## Bacteroides thetaiotaomicron Putative two-component system response regulator (BT_0524) [Q8AAE1]

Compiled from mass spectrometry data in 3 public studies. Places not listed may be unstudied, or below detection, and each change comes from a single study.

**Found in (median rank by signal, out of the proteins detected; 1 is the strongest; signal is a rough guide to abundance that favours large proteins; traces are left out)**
cultured cells; rank 800 of 1700 (2 studies, 680 to 920)

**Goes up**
whole cells of Bacteroides thetaiotaomicron VPI-5482; BT1221 (G6PDH) deletion vs wild type: 2.2× (n=6)
whole cells of Bacteroides thetaiotaomicron VPI-5482; rokA (glucokinase) deletion vs wild type: 3.8× (n=5)
whole cells of Bacteroides thetaiotaomicron VPI-5482; rokA deletion in ppGpp0 background vs ppGpp0 alone: 1.6× (n=6)